## Sus scrofa carbonic anhydrase 14 (CA14)

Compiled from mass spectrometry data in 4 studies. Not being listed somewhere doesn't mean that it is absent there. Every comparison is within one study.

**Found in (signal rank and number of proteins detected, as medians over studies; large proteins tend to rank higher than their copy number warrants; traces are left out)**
- fermented sausage (Sus scrofa with Lactococcus lactis); no. 520 of 1900 (1 study)
- liver; no. 2400 of 5600 (1 study)
- longissimus dorsi muscle; no. 2500 of 5100 (1 study)
- left atrium; no. 3600 of 5200 (1 study)

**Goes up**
- longissimus dorsi muscle of large-body Lijiang pigs; 6 months vs 0 months old, large-body Lijiang pigs: 5.8× (n=3)
- longissimus dorsi muscle of small-body Lijiang pigs; 6 months vs 0 months old, small-body Lijiang pigs: 3.7× (n=3)

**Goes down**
- liver of 3-day-old wild-type piglets; born to hyperglycemic mothers vs born to normoglycemic mothers: 1.5× (n=9)